rplO – Large ribosomal subunit protein uL15, Gluconacetobacter diazotrophicus

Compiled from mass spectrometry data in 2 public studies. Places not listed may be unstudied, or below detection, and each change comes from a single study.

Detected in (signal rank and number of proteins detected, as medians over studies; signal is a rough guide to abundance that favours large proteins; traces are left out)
• cultured cells: no. 390 of 690 (1 study)

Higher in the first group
• 2.5 mM CoCl2 vs untreated — Gluconacetobacter diazotrophicus PAL5 cells grown to exponential phase — 1.8× (n=3)
• 3.5 mM zinc chloride (12 h) vs untreated — Gluconacetobacter diazotrophicus PAL5 cell cultures — 2.7× (n=3)